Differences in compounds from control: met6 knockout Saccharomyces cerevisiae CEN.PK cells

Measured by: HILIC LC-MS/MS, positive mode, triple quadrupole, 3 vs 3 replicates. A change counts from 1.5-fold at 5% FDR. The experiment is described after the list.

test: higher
Valine: 43x, 3/3 agree, q=6e-06; 1-Methylnicotinamide: 34x, 3/3 agree, q=2e-06; Glutamine: 21x, 3/3 agree, q=1e-05; Leucine: 21x, 3/3 agree, q=3e-05; N-Acetylputrescine: 19x, 3/3 agree, q=7e-05; 7-Methylguanosine: 17x, 3/3 agree, q=6e-06; Proline: 17x, 3/3 agree, q=6e-06; Tyrosine: 16x, 3/3 agree, q=1e-05; S-Methylcysteine: 15x, 3/3 agree, q=1e-05; Ethanolamine: 15x, 3/3 agree, q=8e-06; Phenylalanine: 14x, 3/3 agree, q=0.0001; Pipecolic acid: 10x, 3/3 agree, q=4e-05; Tryptophan: 9.8x, 3/3 agree, q=7e-06.
1-Methyladenosine: 9.3x, 3/3 agree, q=6e-06; Purine: 9.2x, 3/3 agree, q=4e-05; Histidine: 9x, 3/3 agree, q=9e-06; Guanosine: 8.8x, 3/3 agree, q=7e-06; Indole: 8.3x, 3/3 agree, q=8e-06; Lysine: 7.8x, 3/3 agree, q=9e-06; Alanine: 7.4x, 3/3 agree, q=3e-05; Kynurenine: 7.2x, 3/3 agree, q=0.0004; Threonine: 6.8x, 3/3 agree, q=3e-05; Ornithine: 6.1x, 3/3 agree, q=1e-05; GABA: 6x, 3/3 agree, q=5e-05; N6-Acetyllysine: 5.4x, 3/3 agree, q=0.0001; N-Acetyllysine: 5.3x, 3/3 agree, q=0.0001.
Sarcosine: 5x, 3/3 agree, q=0.0001; Dimethylglycine: 4.7x, 3/3 agree, q=0.0003; ADMA: 4.5x, 3/3 agree, q=4e-05; Asparagine: 4.4x, 3/3 agree, q=0.0003; Homocysteine: 4.2x, 2/2 agree, q=0.01; Imidazoleacetic acid: 4.2x, 3/3 agree, q=7e-05; Glutamic acid: 4x, 3/3 agree, q=0.0004; Cytidine: 3.9x, 3/3 agree, q=0.0003; Arginine: 3.6x, 3/3 agree, q=0.0001; 2-Aminooctanoic acid: 3.2x, 3/3 agree, q=0.04; Aspartic acid: 2.9x, 3/3 agree, q=0.001; Deoxyadenosine: 2.6x, 3/3 agree, q=0.0004; Serine: 2.3x, 3/3 agree, q=0.0005.
Deoxyguanosine: 2x, 3/3 agree, q=0.03; N-Acetylglutamine: 2x, 3/3 agree, q=0.002; Acetylcarnitine: 1.6x, 3/3 agree, q=0.007; NMN: 1.5x, 3/3 agree, q=0.01.

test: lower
Methionine: 52x, 3/3 agree, q=2e-06; 5'-Methylthioadenosine: 28x, 3/3 agree, q=2e-06; Methionine sulfoxide: 19x, 3/3 agree, q=3e-05; S-Adenosylmethionine: 15x, 3/3 agree, q=4e-06; Adenine: 11x, 3/3 agree, q=6e-06; AICAR: 8.5x, 3/3 agree, q=2e-05; Biotin: 6.3x, 3/3 agree, q=0.0002; Putrescine: 5.7x, 3/3 agree, q=5e-05; Cystathionine: 5.3x, 3/3 agree, q=2e-05; Dephospho-CoA: 4.4x, 3/3 agree, q=0.0006; Phosphoserine: 4.3x, 3/3 agree, q=0.007; Glutathione: 4.2x, 3/3 agree, q=0.0007; S-Adenosylmethioninamine: 4.1x, 3/3 agree, q=0.005; Glycerophosphocholine: 3.8x, 3/3 agree, q=0.001; Xanthylic acid: 3.3x, 3/3 agree, q=0.02; GMP: 3.2x, 3/3 agree, q=0.0001; NADH: 3.1x, 3/3 agree, q=9e-05; Propionyl-CoA: 2.9x, 3/3 agree, q=0.002; IMP: 2.9x, 3/3 agree, q=0.0001.
AMP: 2.7x, 3/3 agree, q=0.0003; 1-Methylhistidine: 2.7x, 3/3 agree, q=0.005; Histidinol: 2.7x, 3/3 agree, q=0.01; Carbamoylaspartic acid: 2.6x, 3/3 agree, q=0.002; Acetyl-CoA: 2.3x, 3/3 agree, q=0.001; S-Adenosylhomocysteine: 2.1x, 3/3 agree, q=0.003.

The two groups: 15 h methionine removal vs 0 h (methionine-supplemented). Met6 mutant yeast cannot synthesize methionine because they lack methionine synthase. Cells grown with methionine were washed and kept in methionine-free medium for fifteen hours. Their polar metabolites were compared with cells at the time of removal. The study proposes that the resulting fall in S-adenosylmethionine limits lipoate-dependent TCA-cycle enzymes, diverting acetyl-CoA and 2-oxoglutarate into amino acids such as leucine and arginine.

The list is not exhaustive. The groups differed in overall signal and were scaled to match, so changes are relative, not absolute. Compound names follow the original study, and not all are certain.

Branched-chain amino acids are among the largest increases, with valine up about 43-fold and leucine about 20-fold, alongside glutamine, proline, ornithine and aromatic amino acids. Methionine, S-adenosylmethionine, 5'-methylthioadenosine and the polyamine precursor putrescine fall. Biotin and acetyl-CoA are also lower.